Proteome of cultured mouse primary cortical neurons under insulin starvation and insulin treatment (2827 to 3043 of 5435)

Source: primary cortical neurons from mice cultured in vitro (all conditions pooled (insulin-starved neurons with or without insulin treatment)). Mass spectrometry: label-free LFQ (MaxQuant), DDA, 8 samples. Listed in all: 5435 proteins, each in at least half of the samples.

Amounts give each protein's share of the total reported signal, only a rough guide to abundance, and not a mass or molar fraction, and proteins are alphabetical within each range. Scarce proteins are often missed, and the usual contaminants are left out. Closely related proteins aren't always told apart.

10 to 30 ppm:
Palmitoyl-protein thioesterase ABHD10, mitochondrial (Abhd10) [Q6PE15]; Monoacylglycerol lipase ABHD6 (Abhd6) [Q8R2Y0]; Actin-binding LIM protein 1 (Ablim1) [Q8K4G5]; Acyl-CoA synthetase short-chain family member 3, mitochondrial (Acss3) [Q14DH7]; Acylphosphatase-1 (Acyp1) [P56376]; Gamma-adducin (Add3) [Q9QYB5]; 1-acyl-sn-glycerol-3-phosphate acyltransferase delta (Agpat4) [Q8K4X7]; Dolichyl-phosphate beta-glucosyltransferase (Alg5) [Q9DB25].
E3 ubiquitin-protein ligase AMFR (Amfr) [Q9R049]; Anaphase-promoting complex subunit 2 (Anapc2) [Q8BZQ7]; Annexin A7 (Anxa7) [Q07076]; AP-1 complex subunit sigma-1A (Ap1s1) [P61967]; Amyloid-beta A4 precursor protein-binding family A member 1 (Apba1) [B2RUJ5]; Amyloid beta precursor protein binding family B member 1 (Apbb1) [Q9QXJ1]; Adenomatous polyposis coli protein (Apc) [Q61315]; Amyloid beta precursor like protein 1 (Aplp1) [Q03157].
E3 ubiquitin-protein ligase ARIH1 (Arih1) [Q9Z1K5]; ADP-ribosylation factor-like protein 2 (Arl2) [Q9D0J4]; Isoaspartyl peptidase/L-asparaginase (Asrgl1) [Q8C0M9]; BCL2/adenovirus E1B 19 kDa protein-interacting protein 3-like (Bnip3l) [Q9Z2F7]; Lys-63-specific deubiquitinase BRCC36 (Brcc3) [P46737]; Calcium/calmodulin-dependent protein kinase kinase 2 (Camkk2) [Q8C078]; CD276 antigen (Cd276) [Q8VE98]; Serine/threonine-protein kinase MRCK alpha (Cdc42bpa) [Q3UU96].
Ceramide synthase 1 (Cers1) [P27545]; H(+)/Cl(-) exchange transporter 6 (Clcn6) [O35454]; Chloride intracellular channel protein 1 (Clic1) [Q9Z1Q5]; CCR4-NOT transcription complex subunit 9 (Cnot9) [Q9JKY0]; Conserved oligomeric Golgi complex subunit 2 (Cog2) [Q921L5]; Cleavage and polyadenylation specificity factor subunit 2 (Cpsf2) [O35218]; Cleavage and polyadenylation specificity factor subunit 3 (Cpsf3) [Q9QXK7]; Rootletin (Crocc) [Q8CJ40].
Dystroglycan 1 (Dag1) [Q62165]; Deoxyguanosine kinase, mitochondrial (Dguok) [Q9QX60]; Protein diaphanous homolog 1 (Diaph1) [O08808]; Disks large-associated protein 1 (Dlgap1) [Q9D415]; Mitochondrial import inner membrane translocase subunit TIM14 (Dnajc19) [Q9CQV7]; Dolichyldiphosphatase 1 (Dolpp1) [Q9JMF7]; Deoxyuridine 5'-triphosphate nucleotidohydrolase (Dut) [Q9CQ43]; Endothelial differentiation-related factor 1 (Edf1) [Q9JMG1].
EF-hand domain-containing protein D2 (Efhd2) [Q9D8Y0]; Histone-lysine N-methyltransferase EHMT2 (Ehmt2) [Q9Z148]; Translation initiation factor eIF2B subunit epsilon (Eif2b5) [Q8CHW4]; ER membrane protein complex subunit 4 (Emc4) [Q9CZX9]; Endonuclease domain-containing 1 protein (Endod1) [Q8C522]; Ectonucleotide pyrophosphatase/phosphodiesterase family member 5 (Enpp5) [Q9EQG7]; Mammalian ependymin-related protein 1 (Epdr1) [Q99M71]; Ecotropic viral integration site 5 like (Evi5l) [H3BKQ3].
Exostosin-like 2 (Extl2) [Q9ES89]; Oxaloacetate tautomerase FAHD1, mitochondrial (Fahd1) [Q8R0F8]; Oxaloacetate tautomerase Fahd2a, mitochondrial (Fahd2a) [Q3TC72]; Protein FAM219A (Fam219a) [Q9D772]; Protocadherin Fat 4 (Fat4) [Q2PZL6]; F-box only protein 21 (Fbxo21) [Q8VDH1]; Pre-mRNA 3'-end-processing factor FIP1 (Fip1l1) [Q9D824]; Peptidyl-prolyl cis-trans isomerase FKBP5 (Fkbp5) [Q64378].
Alpha-ketoglutarate-dependent dioxygenase FTO (Fto) [Q8BGW1]; Frataxin, mitochondrial (Fxn) [O35943]; Guanylate-binding protein 7 (Gbp7) [Q91Z40]; GRIP and coiled-coil domain-containing protein 2 (Gcc2) [Q8CHG3]; ADP-ribosylation factor-binding protein GGA3 (Gga3) [Q8BMI3]; Growth hormone-inducible transmembrane protein (Ghitm) [Q91VC9]; Mannose-1-phosphate guanylyltransferase catalytic subunit beta (Gmppb) [Q8BTZ7]; Guanine nucleotide-binding protein G(I)/G(S)/G(O) subunit gamma-12 (Gng12) [Q9DAS9].
Guanine nucleotide-binding protein-like 3 (Gnl3) [Q8CI11]; Glutathione peroxidase 1 (Gpx1) [P11352]; Glutamate receptor-interacting protein 1 (Grip1) [Q925T6]; GTP-binding protein 4 (Gtpbp4) [Q99ME9]; HCLS1-associated protein X-1 (Hax1) [O35387]; Protein deacetylase HDAC6 (Hdac6) [Q9Z2V5]; High mobility group protein HMGI-C (Hmga2) [P52927]; High mobility group nucleosome-binding domain-containing protein 5 (Hmgn5) [Q9JL35].
Immunoglobulin superfamily member 8 (Igsf8) [Q8R366]; Pre-mRNA-splicing factor ISY1 homolog (Isy1) [Q69ZQ2]; Kalirin (Kalrn) [A2CG49]; Histone-lysine N-methyltransferase 2A (Kmt2a) [P55200]; Serine beta-lactamase-like protein LACTB, mitochondrial (Lactb) [Q9EP89]; Ribosomal biogenesis protein LAS1L (Las1l) [A2BE28]; Lysocardiolipin acyltransferase 1 (Lclat1) [Q3UN02]; LETM1 domain-containing protein 1 (Letmd1) [Q924L1].
Legumain (Lgmn) [O89017]; Protein lin-7 homolog A (Lin7a) [Q8JZS0]; Serine/threonine-protein kinase LMTK3 (Lmtk3) [Q5XJV6]; MAP7 domain containing 1 (Map7d1) [A8Y5P4]; Mitogen-activated protein kinase 10 (Mapk10) [Q61831]; Acyl-coenzyme A thioesterase MBLAC2 (Mblac2) [Q8BL86]; Multiple coagulation factor deficiency protein 2 homolog (Mcfd2) [Q8K5B2]; Midkine (Mdk) [P12025].
Mex3 RNA binding family member A (Mex3a) [G3UYU0]; Mitofusin-2 (Mfn2) [Q80U63]; Myeloid leukemia factor 2 (Mlf2) [Q99KX1]; Metallophosphoesterase domain-containing protein 1 (Mpped1) [Q91ZG2]; Ras-related protein M-Ras (Mras) [O08989]; Large ribosomal subunit protein uL1m (Mrpl1) [Q99N96]; Large ribosomal subunit protein uL11m (Mrpl11) [Q9CQF0]; Large ribosomal subunit protein bL17m (Mrpl17) [Q9D8P4].
Large ribosomal subunit protein bL21m (Mrpl21) [Q9D1N9]; Large ribosomal subunit protein uL22m (Mrpl22) [Q8BU88]; Large ribosomal subunit protein uL24m (Mrpl24) [Q9CQ06]; Large ribosomal subunit protein mL46 (Mrpl46) [Q9EQI8]; Large ribosomal subunit protein mL48 (Mrpl48) [Q8JZS9]; Large ribosomal subunit protein mL49 (Mrpl49) [Q9CQ40]; Small ribosomal subunit protein uS11m (Mrps11) [Q9DCA2]; Small ribosomal subunit protein mS40 (Mrps18b) [Q99N84].
Small ribosomal subunit protein bS21m (Mrps21) [P58059]; Small ribosomal subunit protein mS25 (Mrps25) [Q9D125]; Small ribosomal subunit protein bS1m (Mrps28) [Q9CY16]; Moesin (Msn) [P26041]; Mitochondrial peptide methionine sulfoxide reductase (Msra) [Q9D6Y7]; MYG1 exonuclease (Myg1) [Q9JK81]; N-alpha-acetyltransferase 35, NatC auxiliary subunit (Naa35) [Q6PHQ8]; Nuclear cap-binding protein subunit 2 (Ncbp2) [Q9CQ49].
Ncbp2 antisense 2 (head to head) (Ncbp2as2) [A0A0J9YTR2]; Neudesin (Nenf) [Q9CQ45]; H/ACA ribonucleoprotein complex subunit 2 (Nhp2) [Q9CRB2]; Neurexin-2 (Nrxn2) [E9Q7X7]; ADP-ribose pyrophosphatase, mitochondrial (Nudt9) [Q8BVU5]; Nuclear pore complex protein Nup107 (Nup107) [Q8BH74]; Nucleoporin NUP188 (Nup188) [Q6ZQH8]; Nucleoporin p58/p45 (Nup58) [Q8R332].
Protein OS-9 (Os9) [Q8K2C7]; Serine/threonine-protein kinase PAK 6 (Pak6) [Q3ULB5]; Bifunctional 3'-phosphoadenosine 5'-phosphosulfate synthase 1 (Papss1) [Q60967]; Protein PAT1 homolog 1 (Patl1) [Q3TC46]; [Pyruvate dehydrogenase (acetyl-transferring)] kinase isozyme 3, mitochondrial (Pdk3) [Q922H2]; Pyruvate dehydrogenase phosphatase regulatory subunit, mitochondrial (Pdpr) [Q7TSQ8]; Pyridoxal-dependent decarboxylase domain-containing protein 1 (Pdxdc1) [Q99K01]; Peroxisomal biogenesis factor 19 (Pex19) [Q8VCI5].
Phosphoribosylformylglycinamidine synthase (Pfas) [Q5SUR0]; PHD finger protein 14 (Phf14) [Q9D4H9]; PHD finger protein 6 (Phf6) [Q9D4J7]; GPI-anchor transamidase (Pigk) [Q9CXY9]; Phosphatidylinositol 3-kinase regulatory subunit alpha (Pik3r1) [P26450]; Lysosomal phospholipase A and acyltransferase (Pla2g15) [Q8VEB4]; Pyridoxal phosphate homeostasis protein (Plpbp) [Q9Z2Y8]; Phospholipid phosphatase 3 (Plpp3) [Q99JY8].
Phosphomevalonate kinase (Pmvk) [Q9D1G2]; PNMA family member 8B (Pnma8b) [G3X9N3]; Polyribonucleotide nucleotidyltransferase 1, mitochondrial (Pnpt1) [Q8K1R3]; DNA-directed RNA polymerases I, II, and III subunit RPABC1 (Polr2e) [Q80UW8]; Nuclear inhibitor of protein phosphatase 1 (Ppp1r8) [Q8R3G1]; Serine/threonine-protein phosphatase 2A 56 kDa regulatory subunit gamma isoform (Ppp2r5c) [Q60996]; PH and SEC7 domain-containing protein 1 (Psd) [Q5DTT2]; 26S proteasome non-ATPase regulatory subunit 9 (Psmd9) [Q9CR00].
Pumilio homolog 2 (Pum2) [Q80U58]; Glycogen phosphorylase, liver form (Pygl) [Q9ET01]; Rab11 family-interacting protein 5 (Rab11fip5) [Q8R361]; Ras-related protein Rab-31 (Rab31) [Q921E2]; Prenylated Rab acceptor protein 1 (Rabac1) [Q9Z0S9]; Rab GTPase-binding effector protein 1 (Rabep1) [O35551]; Rab GTPase-activating protein 1-like (Rabgap1l) [A6H6A9]; RNA-binding Raly-like protein (Ralyl) [Q8BTF8].
RNA-binding protein 10 (Rbm10) [Q99KG3]; RNA-binding protein 26 (Rbm26) [Q6NZN0]; Regulator of G-protein signaling 7 (Rgs7) [O54829]; Mitochondrial Rho GTPase 2 (Rhot2) [Q8JZN7]; E3 ubiquitin-protein ligase RNF13 (Rnf13) [O54965]; ROBO2 isoform b (Robo2) [Q19AB2]; Ribosomal protein S6 kinase alpha-3 (Rps6ka3) [P18654]; Ribosomal protein S6 kinase alpha-5 (Rps6ka5) [Q8C050].
Ribonucleoside-diphosphate reductase large subunit (Rrm1) [P07742]; RING finger and SPRY domain-containing protein 1 (Rspry1) [Q8BVR6]; Protein SAAL1 (Saal1) [Q9D2C2]; DNA-binding protein SATB2 (Satb2) [Q8VI24]; Myotubularin-related protein 5 (Sbf1) [Q6ZPE2]; Nucleoporin SEH1 (Seh1l) [Q8R2U0]; Semaphorin-7A (Sema7a) [Q9QUR8]; Sentrin-specific protease 3 (Senp3) [Q9EP97].
NAD-dependent protein deacetylase sirtuin-2 (Sirt2) [Q8VDQ8]; Solute carrier family 12 member 5 (Slc12a5) [Q91V14]; Monocarboxylate transporter 1 (Slc16a1) [P53986]; Solute carrier family 22 member 17 (Slc22a17) [Q9D9E0]; Mitochondrial adenyl nucleotide antiporter SLC25A25 (Slc25a25) [A2ASZ8]; Mitochondrial outer membrane protein SLC25A46 (Slc25a46) [Q9CQS4]; Solute carrier family 2, facilitated glucose transporter member 3 (Slc2a3) [P32037]; Slc35a4 [A0A087WQH8].
Zinc transporter ZIP6 (Slc39a6) [Q8C145]; Structural maintenance of chromosomes flexible hinge domain-containing protein 1 (Smchd1) [Q6P5D8]; Sorting nexin-1 (Snx1) [Q9WV80]; Squalene monooxygenase (Sqle) [P52019]; SLIT-ROBO Rho GTPase-activating protein 1 (Srgap1) [Q91Z69]; Sorcin (Sri) [Q6P069]; SRSF protein kinase 1 (Srpk1) [O70551]; Signal recognition particle receptor subunit alpha (Srpra) [Q9DBG7].
Serine/arginine-rich splicing factor 9 (Srsf9) [Q9D0B0]; Syntaxin-17 (Stx17) [Q9D0I4]; Syntaxin-6 (Stx6) [Q9JKK1]; Synaptotagmin-4 (Syt4) [P40749]; Serine/threonine-protein kinase TAO1 (Taok1) [Q5F2E8]; Tax1-binding protein 3 (Tax1bp3) [Q9DBG9]; Telomeric repeat-binding factor 2-interacting protein 1 (Terf2ip) [Q91VL8]; Testin (Tes) [P47226].
Tuftelin-interacting protein 11 (Tfip11) [Q9ERA6]; THO complex subunit 3 (Thoc3) [Q8VE80]; Thimet oligopeptidase (Thop1) [Q8C1A5]; Thymidine kinase 2, mitochondrial (Tk2) [Q9R088]; Voltage-gated monoatomic cation channel TMEM109 (Tmem109) [Q3UBX0]; Transmembrane protein 120A (Tmem120a) [Q8C1E7]; Putative divalent cation/proton antiporter TMEM165 (Tmem165) [P52875]; Mechanosensitive cation channel TMEM63B (Tmem63b) [Q3TWI9].
Tropomodulin-3 (Tmod3) [Q9JHJ0]; Trafficking protein particle complex subunit 14 (Trappc14) [Q3UTZ3]; Tetraspanin-14 (Tspan14) [Q8QZY6]; Tetratricopeptide repeat protein 28 (Ttc28) [Q80XJ3]; Tetratricopeptide repeat protein 9C (Ttc9c) [Q810A3]; Ubiquitin-associated protein 2 (Ubap2) [Q91VX2]; Ubiquitin-like protein 7 (Ubl7) [Q91W67]; UBX domain-containing protein 6 (Ubxn6) [Q99PL6].
Ubiquitin recognition factor in ER-associated degradation protein 1 (Ufd1) [P70362]; Ubiquitin carboxyl-terminal hydrolase 24 (Usp24) [B1AY13]; Vacuolar protein sorting-associated protein 33A (Vps33a) [Q9D2N9]; WD repeat-containing protein 43 (Wdr43) [Q6ZQL4]; Zinc finger protein 275 (Zfp275) [Q3UQ14]; Zinc finger protein-like 1 (Zfpl1) [Q9DB43]; CAAX prenyl protease 1 homolog (Zmpste24) [Q80W54]; Zinc finger protein 428 (Znf428) [Q8C1M2].
Centromere/kinetochore protein zw10 homolog (Zw10) [O54692].